Title: aipr-1, Aryl hydrocarbon receptor Interacting Protein (AIP) Related, Caenorhabditis elegans

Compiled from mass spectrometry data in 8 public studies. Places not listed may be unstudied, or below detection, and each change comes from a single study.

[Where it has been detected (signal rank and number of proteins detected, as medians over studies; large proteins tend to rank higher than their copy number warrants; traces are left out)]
whole body | rank 3100 of 5200 (2 studies, 2800 to 3400)
whole organism | rank 3100 of 5200 (2 studies, 2800 to 3500)
whole animal | rank 4000 of 6000 (1 study)

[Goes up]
insoluble protein aggregates from Caenorhabditis elegans; day 6 vs day 0, wild type: 1.5-fold (n=3)

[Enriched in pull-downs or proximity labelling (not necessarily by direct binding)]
streptavidin pull-downs of biotinylated proteins from whole Caenorhabditis elegans animals; DAF-16::TurboID pull-down vs control line pull-down, wild-type background: quantified only in DAF-16 wild type (n=3)
streptavidin pull-downs of biotinylated proteins from whole Caenorhabditis elegans animals; DAF-16::TurboID pull-down in daf-2(e1370) vs control line pull-down: quantified only in DAF-16 daf-2 (n=3)
antiserum co-immunoprecipitations from lysate of mixed-stage Caenorhabditis elegans worms; Sip1 pull-down vs pre-immune serum control, at 37 °C: quantified only in Sip1 37 °C (n=3)